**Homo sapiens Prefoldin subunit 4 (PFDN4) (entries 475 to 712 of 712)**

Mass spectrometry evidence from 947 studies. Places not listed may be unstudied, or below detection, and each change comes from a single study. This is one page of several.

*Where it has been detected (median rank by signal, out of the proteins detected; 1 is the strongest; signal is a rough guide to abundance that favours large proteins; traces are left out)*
- BJ-5ta cells: #3200 of 6400 (1 study)
- SW48 cells: #2300 of 3400 (1 study)
- MKL-1 cells (Homo sapiens with Merkel cell polyomavirus): #2500 of 3900 (1 study)
- pancreas: #3100 of 6200 (1 study)
- Panc 10.05 cells: #2900 of 5500 (1 study)
- HEL cells: #2900 of 5500 (1 study)
- embryoid bodies: #3400 of 7200 (1 study)
- KYSE-270 cells: #3600 of 8300 (1 study)
- iPSC-derived cardiac cells: #3300 of 6800 (1 study)
- pluripotent stem cell-derived neurons: #2600 of 4100 (1 study)
- fibroblasts (Homo sapiens with human cytomegalovirus): #3300 of 6600 (1 study)
- A431/CCKBR cells: #2400 of 3500 (1 study)
- oral squamous cell carcinoma: #2700 of 4600 (1 study)
- peripheral blood leukemia cells: #3000 of 5600 (3 studies, 2800 to 3200)
- induced neurons: #3100 of 5900 (3 studies, 1700 to 3400)
- colorectal adenoma: #3200 of 6300 (2 studies, 2200 to 4200)
- H9 embryonic stem cells: #2800 of 4600 (1 study)
- U1 cells (Homo sapiens with Human immunodeficiency virus 1): #3300 of 6400 (1 study)
- jejunal enterocytes: #3200 of 6200 (1 study)
- LM3 cells: #3000 of 5300 (1 study)
- LNCaP cells: #3300 of 6300 (5 studies, 1300 to 4200)
- iPSC-derived neuronal cells: #3600 of 7600 (1 study)
- dermal lymphatic endothelial cells: #2800 of 4600 (1 study)
- cerebral cortex: #3100 of 5600 (3 studies, 2700 to 3500)
- liver: #3000 of 5100 (6 studies, 2200 to 3500)
- lung: #3900 of 8800 (3 studies, 2400 to 4300)
- ovarian tumor: #3600 of 7300 (3 studies, 2900 to 4100)
- endothelial cells: #2800 of 4300 (1 study)
- A549-ACE2 cells (Homo sapiens with Severe acute respiratory syndrome-related coronavirus): #3200 of 5700 (1 study)
- PeTa cells: #2500 of 3700 (1 study)
- naive T cells: #3100 of 5400 (1 study)
- SNU-423 cells: #3400 of 6600 (1 study)
- CD8+ CAR-T cells: #3400 of 6400 (1 study)
- carotid atherosclerotic plaque: #2800 of 4400 (1 study)
- MAST109 cells: #4000 of 8700 (1 study)
- nasal epithelium ALI culture (Homo sapiens with Severe acute respiratory syndrome coronavirus 2): #2800 of 4300 (1 study)
- prostate: #2900 of 4700 (2 studies, 1800 to 4000)
- HFFF-TERT fibroblasts (Homo sapiens with Human betaherpesvirus 5): #3400 of 6200 (1 study)
- MUTZ-3 cells: #2800 of 4200 (1 study)
- foreskin fibroblasts: #3700 of 7200 (1 study)
- JeKo-1 cells: #3200 of 5500 (1 study)
- Ewing sarcoma xenograft tumors (Homo sapiens with Mus musculus): #3200 of 5600 (1 study)
- cancer-associated fibroblasts: #3400 of 6400 (1 study)
- OECM-1 cells: #3500 of 6700 (1 study)
- pericytes (Homo sapiens with Human immunodeficiency virus 1 with Severe acute respiratory syndrome coronavirus 2): #3500 of 6500 (1 study)
- THP-1 cells (Homo sapiens with Semliki Forest virus): #3100 of 4900 (1 study)
- cortical organoids: #3100 of 4900 (3 studies, 1900 to 3400)
- NCI-H929 cells: #4000 of 8500 (1 study)
- KCNR cells: #4100 of 8700 (1 study)
- rectal cancer: #2800 of 4000 (1 study)
- nasal epithelium ALI culture: #2900 of 4300 (1 study)
- HCCLM3 cells: #3400 of 5800 (1 study)
- HFF-1 cells (Homo sapiens with Human betaherpesvirus 5): #3200 of 5100 (1 study)
- Merkel cell carcinoma xenograft tumor (Homo sapiens with Mus musculus): #4600 of 11000 (1 study)
- Mast97 cells: #4100 of 8700 (1 study)
- ML-2 cells: #3400 of 5800 (1 study)
- HepAD38 cells: #3000 of 4400 (1 study)
- SU.86.86 cells: #4000 of 7900 (1 study)
- colon goblet cells: #3700 of 6800 (1 study)
- LS180 cells: #4700 of 11000 (1 study)
- iPSC-derived microglia: #3600 of 6500 (1 study)
- Hs 578T cells: #3400 of 5600 (2 studies, 3300 to 3500)
- pelvis: #3400 of 5400 (1 study)
- transplanted colon organoids: #3100 of 4700 (1 study)
- iPSC-derived astrocytes: #3600 of 6100 (2 studies, 2900 to 4300)
- pericytes (Homo sapiens with Severe acute respiratory syndrome coronavirus 2): #3700 of 6500 (1 study)
- SK-MEL-239 cells: #3200 of 4700 (1 study)
- THP-1 macrophages (Homo sapiens with Vaccinia virus): #3900 of 7200 (1 study)
- Ewing sarcoma cells: #4000 of 7300 (1 study)
- ARPE-19 cells: #3800 of 6600 (2 studies, 3300 to 4200)
- iPSC-derived retinal pigment epithelium: #4100 of 7600 (1 study)
- memory T cells: #3500 of 5500 (1 study)
- JJN-3 cells: #4300 of 8400 (1 study)
- KM12 cells: #3900 of 6700 (1 study)
- granulosa cells: #3600 of 5700 (1 study)
- medulloblastoma tumor: #4300 of 8300 (1 study)
- pancreatic tumor: #4300 of 8200 (2 studies, 3800 to 4900)
- pericytes: #3900 of 6500 (1 study)
- iPSC-derived macrophages: #3500 of 5300 (3 studies, 2200 to 4800)
- pancreatic stroma: #3600 of 5300 (1 study)
- A-498 cells: #4200 of 7400 (1 study)
- Huh7 cells (Homo sapiens with MERS coronavirus): #4000 of 6900 (1 study)
- HFFF-TERT fibroblasts (Homo sapiens with human cytomegalovirus): #4200 of 7300 (1 study)
- sperm: #3500 of 5000 (3 studies, 1900 to 4800)
- Hep3B2.1-7 cells: #4000 of 6600 (1 study)
- iPSC-derived myoblasts: #3800 of 5700 (1 study)
- metastatic pancreatic ductal adenocarcinoma tumor: #4200 of 7000 (1 study)
- MDA-MB-231-LM2 cells: #3800 of 5600 (1 study)
- urothelial cells: #4500 of 7500 (1 study)
- LM2 cells: #4400 of 7100 (1 study)
- OV231 cells: #4400 of 7200 (1 study)
- urothelial cells (Homo sapiens with BK polyomavirus): #4500 of 7500 (1 study)
- kidney cortex: #4200 of 6200 (1 study)
- kidney tubulointerstitium: #4500 of 6800 (1 study)
- renal proximal tubular epithelial cells: #4800 of 7500 (1 study)
- osteosarcoma cells: #4700 of 7100 (1 study)
- PEO1 cells: #4400 of 6300 (1 study)
- LNCaP AI cells: #4600 of 6700 (1 study)
- A549-hACE2 cells: #4600 of 6700 (1 study)
- A549-hACE2 cells (Homo sapiens with Severe acute respiratory syndrome coronavirus 2): #4600 of 6700 (1 study)
- renal proximal tubular epithelial cells (Homo sapiens with BK polyomavirus): #4900 of 7500 (1 study)
- placenta barrier model: #4800 of 7200 (1 study)
- OCI-Ly1 cells: #5400 of 7900 (1 study)

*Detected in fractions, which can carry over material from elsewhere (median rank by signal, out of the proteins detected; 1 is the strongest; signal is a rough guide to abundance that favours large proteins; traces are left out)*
- MDA-MB-231 cells, cytosol: #200 of 4200 (1 study)
- colorectal cancer organoids, culture medium: #540 of 3700 (1 study)
- hippocampus, lysis buffer extract: #610 of 4300 (1 study)
- neuroblastoma xenograft, plasma membrane: #610 of 4300 (1 study)
- NB-EBC1 cells, plasma membrane: #730 of 5000 (1 study)
- SK-N-BE(2)-C cells, plasma membrane: #770 of 4900 (1 study)
- MDA-MB-231 cells, membranes: #720 of 4300 (1 study)
- THP-1 cells, culture medium: #510 of 2000 (1 study)
- iPSC-derived astrocytes, culture medium: #680 of 3100 (1 study)
- SW480 cells, culture medium: #870 of 5100 (1 study)
- NBL-S cells, plasma membrane: #900 of 4800 (1 study)
- fetal cortex cerebroids, cellular CHAPS-soluble fraction: #700 of 2700 (1 study)
- lung cancer cell lines, culture medium: #890 of 4100 (1 study)
- NLF cells, plasma membrane: #930 of 4300 (1 study)
- BLaER1 cells, chromatin: #980 of 4800 (1 study)
- iPSC-derived motor neurons, synaptosomes: #820 of 3300 (1 study)
- colorectal cancer cell lines, culture medium: #970 of 4100 (1 study)
- IMR-5 cells, plasma membrane: #1100 of 4500 (1 study)
- hippocampus, RIPA buffer extract: #1000 of 4200 (1 study)
- pancreatic ductal adenocarcinoma cells, secretome: #900 of 3100 (1 study)
- HEK293 cells, cytosol: #960 of 3500 (1 study)
- Kelly cells, plasma membrane: #970 of 3400 (1 study)
- NGP cells, plasma membrane: #1400 of 5500 (1 study)
- SH-SY5Y cells, plasma membrane: #1300 of 4600 (1 study)
- engineered vascular tissue, soluble extract: #1900 of 8100 (1 study)

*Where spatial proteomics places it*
- cytosol: U2OS cells, Flp-In 293 cells, HEK293 cells, SGBS adipocytes, SGBS preadipocytes, THP-1 cells, CFBE41o- cells, A549 cells

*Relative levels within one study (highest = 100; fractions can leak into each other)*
- haematopoietic and lymphoid cancer cell lines 100, bone cancer cell lines 82, prostate cancer cell lines 72, lung cancer cell lines 65, down to pleura cancer cell lines 40
- LCC2 cells 100, MCF7 cells 99, HCC1569 cells 70, SK-BR-3 cells 69, down to HCC1187 cells 43
- UT-7 cells 100, PL-21 cells 90, NB4 cells 87, SET-2 cells 84, down to HL-60 cells 40
- COR-L24 cells 100, TT cells 61, KYSE-270 cells 20, SU.86.86 cells 15
- skull 100, vertebra 93, pelvis 43
- HLE cells 100, SNU-387 cells 78, HLF cells 60, Huh7 cells 54, down to PLC/PRF/5 cells 21
- NCI-H2030 cells 100, BLM cells 97, MCF7 cells 80, K562 cells 73, down to A431 cells 36
- SW1990 cells 100, PANC-1 cells 56, AsPC-1 cells 55, Panc 10.05 cells 42, down to MIA PaCa-2 cells 25
- HLE cells 100, SNU-387 cells 78, HLF cells 59, PH5CH-LTm cells 56, down to PLC/PRF/5 cells 21
- NCI-H23 cells culture medium 100, NCI-H1975 cells culture medium 52, NCI-H1437 cells culture medium 46
- PANC-1 cells 100, PANC-1 and stellate cell co-culture 81, pancreatic stellate cells 39
- fractions of neural stem cells: cytosol 100, whole 92, nucleus 42
- fractions of MDA-MB-231 cells: large extracellular vesicles 100, motile vesicles 87, blebbisomes 81, small extracellular vesicles 42

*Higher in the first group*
- PTGES3 CRISPRi knockdown vs control sgRNA [human 22Rv1 prostate cancer cells expressing CRISPRi]: 1.5× (n=3)
- EBV infection (4 days) vs uninfected [primary B cells isolated from human peripheral blood and cultured]: 1.3× (n=3)
- EBV infection (7 days) vs uninfected [primary B cells isolated from human peripheral blood and cultured]: 1.3× (n=3)
- bone marrow (immature) reticulocytes vs circulating reticulocytes [human bone marrow reticulocytes vs human circulating reticulocytes isolated from peripheral blood]: 2.4× (n=4)
- BT-549 triple-negative breast cancer cells vs non-tumorigenic MCF-10A cells [human BT-549 breast cancer cells vs human MCF-10A breast epithelial cells]: 1.5× (n=9)
- TNFa-mix vs untreated [human Caco-2 cells]: 1.9× (n=6)
- SARS-CoV-2 infection (24 h) vs mock [human Calu-3 cells]: 2.1× (n=3)
- day 25 vs day 0 of differentiation [human cerebral organoids derived from stem cells]: 1.5× (n=4)
- day 43 vs day 0 of differentiation [human cerebral organoids derived from stem cells]: 1.9× (n=4)
- day 70 vs day 0 of differentiation [human cerebral organoids derived from stem cells]: 2.6× (n=4)
- day 120 vs day 0 of differentiation [human cerebral organoids derived from stem cells]: 2.3× (n=4)
- primary colorectal carcinoma vs normal adjacent mucosa [colon tissue of patients with metastatic colorectal cancer]: 2.6× (n=4)
- high-irradiance red light vs dark control [human HaCaT keratinocytes]: quantified only in red light (n=4)
- HNF4A DNA-binding domain deletion vs wild type, at day 16 [immature hepatocytes (day 16 of differentiation) derived from human embryonic stem cells]: 1.7× (n=4)
- sodium butyrate (0.5 mM, 5 days) vs undifferentiated [human HL-60 clone 15 cells]: 1.9× (n=4)
- sodium butyrate plus IL-5 (5 days) vs undifferentiated [human HL-60 clone 15 cells]: 1.7× (n=4)
- Inflachromene (5 days) vs untreated [proliferative early-passage human IMR90 lung fibroblasts]: 1.6× (n=3)
- day 1 vs day 0 of neuronal differentiation [H9 human embryonic stem cells differentiating into induced neurons by NGN2 induction]: 1.6× (n=2)
- day 4 vs day 0 of neuronal differentiation [H9 human embryonic stem cells differentiating into induced neurons by NGN2 induction]: 1.5× (n=2)
- day 6 vs day 0 of neuronal differentiation [H9 human embryonic stem cells differentiating into induced neurons by NGN2 induction]: 1.9× (n=2)
- day 8 vs day 0 of neuronal differentiation [H9 human embryonic stem cells differentiating into induced neurons by NGN2 induction]: 2.2× (n=2); this study has 2 more such comparisons
- ATP6V1E1 knockdown vs non-targeting control [lysosomes isolated by Lyso-IP from human K562 CRISPRi cells (total lysosomal extract)]: 1.6× (n=3)
- hepatocellular carcinoma tumor vs matched adjacent non-tumor tissue [liver tissue of hepatocellular carcinoma patients]: 1.6× (n=8)
- MDA-MB-231 triple-negative breast cancer cells vs non-tumorigenic MCF-10A cells [human MDA-MB-231 breast cancer cells vs human MCF-10A breast epithelial cells]: 2.8× (n=9)
- formalin-fixed paraffin-embedded vs fresh frozen preservation [WHO grade I meningioma tumour tissue from patients]: 2.7× (n=8)
- 100 nM crenolanib vs DMSO control [extracellular vesicles secreted by human MOLM-14 acute myeloid leukemia cells]: 1.4× (n=3)
- 10 nM crenolanib plus 50 nM HPI-1 vs DMSO control [extracellular vesicles secreted by human MOLM-14 acute myeloid leukemia cells]: 1.5× (n=3)
- day 10 vs day 1 of differentiation, without IGF1 [primary human myotubes differentiated in culture from skeletal muscle myoblasts in serum-free medium]: 1.7× (n=4)
- compound T (48 h) vs DMSO [human NCI-H660 cells]: 1.6× (n=3)
- signet ring carcinoma cells vs non-cancerous epithelial cells [laser-microdissected cells from formalin-fixed prostate tissue of a patient with signet ring cell carcinoma]: 1.6× (n=3)
- prostratin vs untreated [human U1 promonocytic cells latently infected with HIV-1]: 1.4× (n=3)
- reconditioning with whole blood vs decellularized [tissue-engineered human veins]: 2.2× (n=15)

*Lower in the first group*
- dBET6-resistant vs parental [human A1847 ovarian cancer cells]: 2.3× (n=4)
- osteogenic induction for 14 days vs growth medium (day 0), mock control cells [human ASC/TERT1 adipose-derived mesenchymal stem cells carrying an empty vector]: 1.6× (n=3)
- adipogenic differentiation (14 days) vs undifferentiated [human bone marrow-derived mesenchymal stromal cells expanded in culture]: 6.2× (n=5)
- Barrett's esophagus vs normal esophagus [esophageal biopsies from humans]: 15× (n=5)
- doxycycline-induced EWSR1-FLI1 knockdown vs untreated [human EW-1 Ewing sarcoma cells with doxycycline-inducible EWSR1-FLI1 shRNA]: 1.6× (n=3)
- chronic heat stress 39 °C for 1 day vs 37 °C, Hsp90β knockout [human HEK293T cells]: 1.5× (n=3)
- DMAC1 knockout vs wild type [human HEK293T cells]: 1.5× (n=3)
- ATP5PD knockout vs wild type [human HEK293T cells]: 1.5× (n=3)
- MG132 vs DMSO in cysteine-free medium [human HEK293T cells]: 1.9× (n=4)
- day 12 of hepatogenic differentiation vs day 0 undifferentiated [human induced pluripotent stem cells undergoing hepatogenic differentiation]: 1.5× (n=4)
- day 12 of HC3X differentiation vs day 0 undifferentiated [human induced pluripotent stem cells undergoing hepatogenic differentiation]: 1.8× (n=4)
- day 20 of HC3X differentiation vs day 0 undifferentiated [human induced pluripotent stem cells undergoing hepatogenic differentiation]: 2.1× (n=4)
- narciclasine (24 h) vs DMSO [human HMC3 microglial cells]: 1.9× (n=3)
- Torin2 (24 h) vs DMSO [human HMC3 microglial cells]: 2.1× (n=3)
- ATG12 knockout vs wild type [day-12 induced neurons derived from human H9 embryonic stem cells]: 1.3× (n=3)
- day 4 of differentiation vs day 0 iPSCs [human Ff-I01 iPSCs differentiated into hepatocyte-like cells in 2D culture]: 1.3× (n=2)
- day 7 of differentiation vs day 0 iPSCs [human Ff-I01 iPSCs differentiated into hepatocyte-like cells in 2D culture]: 2.3× (n=3)
- day 9 of differentiation vs day 0 iPSCs [human Ff-I01 iPSCs differentiated into hepatocyte-like cells in 2D culture]: 1.9× (n=3)
- day 11 of differentiation vs day 0 iPSCs [human Ff-I01 iPSCs differentiated into hepatocyte-like cells in 2D culture]: 2.9× (n=3); this study has 3 more such comparisons
- palbociclib (7 days) vs DMSO, in serum-containing medium [human MDA-MB-231 breast cancer cells]: 1.3× (n=2)
- IGF1 supplementation vs none, day 3 of differentiation [primary human myotubes differentiated in culture from skeletal muscle myoblasts in serum-free medium]: 1.5× (n=4)
- 500 nM brequinar (7 days) vs DMSO [human PaTu-8902 pancreatic cancer cells]: 1.5× (n=3)
- STAU1 knockdown vs control [human RD embryonal rhabdomyosarcoma cells]: 2.6× (n=3)
- day 3 vs day 0 of neuronal induction, 2D culture [human ReNcell neural stem cells differentiated into neurons]: 1.4× (n=2)
- day 8 vs day 0 of neuronal induction, 2D culture [human ReNcell neural stem cells differentiated into neurons]: 1.4× (n=2)
- day 18 vs day 0 of neuronal induction, 2D culture [human ReNcell neural stem cells differentiated into neurons]: 1.6× (n=2)
- day 18 vs day 0 of neuronal induction, 3D culture [human ReNcell neural stem cells differentiated into neurons]: 2× (n=2)
- retinoic acid (7 days) vs vehicle [human SH-SY5Y neuroblastoma cells]: quantified only in vehicle 7 d (n=3)

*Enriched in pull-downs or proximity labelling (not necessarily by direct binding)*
- 3xFLAG-AMBRA1 pull-down vs 3xFLAG alone, both with pevonedistat [anti-FLAG pull-downs from human CHLA-06 atypical teratoid rhabdoid tumor cells]: 2.1× (n=5)
- PIH1D1 BioID vs EGFP BioID, with FBS [streptavidin pull-downs of BioID-labelled proteins from human Flp-In T-REx 293 cells]: 5.9× (n=3)
- UXT BioID vs EGFP BioID, with FBS [streptavidin pull-downs of BioID-labelled proteins from human Flp-In T-REx 293 cells]: 34× (n=3)
- HDAC1-FLAG pull-down vs control pull-down [anti-FLAG pull-downs from human HAP1 cells]: 56× (n=3)
- anti-CCT3 IP vs mock IgG IP, cytoplasmic fraction [pull-downs from the cytoplasmic fraction of DSP-crosslinked human HEK293-F cells]: 24× (n=4)
- anti-CCT3 IP vs mock IgG IP, nuclear fraction [pull-downs from the nuclear fraction of DSP-crosslinked human HEK293-F cells]: 5× (n=4)
- Halo-SAP25 del21-40 pull-down vs Halo alone [Halo-tag affinity purifications from transiently transfected human 293T cells]: quantified only in SAP25 del21-40 (n=3)
- ASDURF-FLAG pull-down vs empty FLAG vector [anti-FLAG pull-downs from human HEK293T cells]: quantified only in ASDURF-FLAG (n=3)
- PSMC2-BirA* pull-down vs BirA* alone [streptavidin pull-downs from human HEK293T (Flp-In T-REx 293) cells with tetracycline-induced expression of the biotin ligase BirA*, grown with biotin]: 4.3× (n=4)
- FLAG-TRAF7 WD40 pull-down vs empty FLAG vector, with Tri1 1-128-Strep co-expressed [anti-FLAG pull-downs from human HEK293T cells co-expressing Tri1 residues 1-128-Strep]: quantified only in WD40 bait, Tri1 1-128 (n=3)
- POU5F1B-HA pull-down vs GFP control [anti-HA pull-downs from human HT29 colorectal cancer cells with doxycycline-induced transgene]: 5.8× (n=3)
- TRIM24 pull-down vs IgG [RIME pull-downs from human MCF-7 cells]: quantified only in MCF-7 TRIM24 (n=4)
- GFP-WDR34 wild type pull-down vs GFP alone [GFP-Trap pull-downs from human RPE1 WDR34 knockout cells stably expressing GFP-tagged proteins]: 2.8× (n=2)
- anti-TBC1D4 pull-down (basal) vs control IgG [anti-TBC1D4 immunoprecipitates from human skeletal muscle]: 5× (n=4)
- anti-TBC1D4 pull-down (insulin-stimulated) vs control IgG [anti-TBC1D4 immunoprecipitates from human skeletal muscle]: 4.7× (n=4)
- GFP-VPS4a pull-down vs GFP control pull-down [anti-GFP pull-downs from human U2OS cells]: 3.7× (n=3)

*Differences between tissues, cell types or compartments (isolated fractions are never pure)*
- CAF secretome vs colorectal cancer cell secretome [Homo sapiens culture medium]: 1.4× lower (n=9)
- nucleus vs cytosol, resting cells [Homo sapiens CD4+ T cells]: 2.5× lower (n=3)
- membrane/organelle fraction vs cytosol, resting cells [Homo sapiens CD4+ T cells]: 2.5× lower (n=3)
- HepG2 cells vs PH5CH hepatocytes [Homo sapiens]: 2× lower (n=3)
- HT-29 cells vs iPSCs [Homo sapiens]: 1.4× higher (n=3)
- MCF-7 vs HEK293 cells [Homo sapiens]: 1.9× higher (n=3)
- MoVes vs small EVs [extracellular vesicles from human MDA-MB-231 breast cancer cells]: 2.1× higher (n=3)
- nucleus vs whole cell input [human neural stem cells]: 2× lower (n=4)
- nucleus vs cytosol [human neural stem cells]: 2.4× lower (n=4)
- hSYN1::dTomato+ neurons vs SOX2::EGFP+ progenitors at day 90 [Homo sapiens]: 1.4× higher (n=3)
- SCC-25 cells vs HSC-6 cells [Homo sapiens]: 1.5× lower (n=3)
- skull vs pelvis [Homo sapiens]: 1.7× higher (n=15)
- extracellular vesicles vs whole cell lysate [Homo sapiens trophectoderm stem cells]: 1.7× lower (n=6)

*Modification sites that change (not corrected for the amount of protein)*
- S125 phosphorylation (Q9NQP4): CRP-XL (10 µg/ml, 5 min) vs resting [washed blood platelets from healthy adult volunteers]: 1.4× lower (n=5)
- S125 phosphorylation (Q9NQP4): cisplatin for 24 h vs untreated, V5 control cells [human OVCAR5 ovarian cancer cells]: 2× lower (n=4)
- S125 phosphorylation (Q9NQP4): cisplatin for 24 h vs untreated, V5-CT45 cells [human OVCAR5 ovarian cancer cells]: 1.7× lower (n=4)
- S125 phosphorylation (Q9NQP4): DYRK1B-SFB overexpression (doxycycline, 36 h) vs DYRK1B control line [human RPE1 epithelial cells]: 3.9× higher (n=2)
- S125 phosphorylation (Q9NQP4): 2 µM rosiglitazone vs solvent control [differentiated human SGBS adipocytes at day 12]: 23× higher (n=4)
- S125 phosphorylation (Q9NQP4): differentiated adipocytes (solvent) vs preadipocytes [differentiated human SGBS adipocytes at day 12 vs human SGBS preadipocytes]: 19× lower (n=4)
- S125 phosphorylation (Q9NQP4): MRTX1257 (72 h) vs DMSO [human SW837 colorectal cancer cells]: 1.5× lower (n=4)